FMO2 – Flavin-containing monooxygenase 2, Homo sapiens

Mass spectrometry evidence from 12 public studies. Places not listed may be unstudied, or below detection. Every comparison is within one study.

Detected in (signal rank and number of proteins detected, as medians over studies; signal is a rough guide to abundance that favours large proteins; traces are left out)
* transplanted colon organoids  #1400 of 4700 (1 study)
* primary hepatocytes  #1900 of 5400 (2 studies, 1100 to 2600)
* esophagus  #2700 of 6000 (1 study)
* liver  #3100 of 5400 (4 studies, 2700 to 3200)
* skin organoid epidermis  #4900 of 7100 (1 study)

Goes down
* invasive carcinoma vs FOXJ1-negative epithelium, in laser-microdissected epithelial cells from human fallopian tube lesions and high-grade serous carcinoma: 1.9x (n=6)
* iPSC 201B7 vs parental dermal fibroblasts, in human induced pluripotent stem cells 201B7 vs human dermal fibroblasts HDF1388 in culture: quantified only in Fibroblasts (n=3)
* lymphocyte-rich hepatocellular carcinoma vs adjacent normal tissue, in formalin-fixed paraffin-embedded liver tissue from patients with hepatocellular carcinoma: 2.3x (n=13)